Arabidopsis thaliana EZA1 Histone-lysine N-methyltransferase EZA1

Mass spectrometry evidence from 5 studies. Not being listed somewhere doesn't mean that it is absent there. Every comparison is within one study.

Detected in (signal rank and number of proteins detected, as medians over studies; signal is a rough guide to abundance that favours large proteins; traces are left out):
seedling — rank 3800 of 5800 (1 study)

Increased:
nitrogen starvation vs control with nitrogen, in atg5 knockout [Arabidopsis thaliana plants]: 2.4× (n=4)
nitrogen starvation vs control with nitrogen, in atg7 knockout [Arabidopsis thaliana plants]: 2.1× (n=4)

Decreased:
light-grown vs dark-grown [Arabidopsis thaliana cell suspension cultures]: quantified only in dark (n=4)
carbon starvation vs control with carbon, in atg8 nine-gene mutant [Arabidopsis thaliana plants]: 1.6× (n=4)

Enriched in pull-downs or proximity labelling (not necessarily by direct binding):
SWN-GFP pull-down vs wild-type control without GFP [anti-GFP pull-downs from whole inflorescences of Arabidopsis thaliana]: quantified only in SWN-GFP (n=3)
histone H2B-TurboID pull-down vs nuclear TurboID-YFP control [biotin-labelled streptavidin pull-downs from transgenic Arabidopsis thaliana seedlings expressing nuclear TurboID-YFP]: 4.1× (n=3)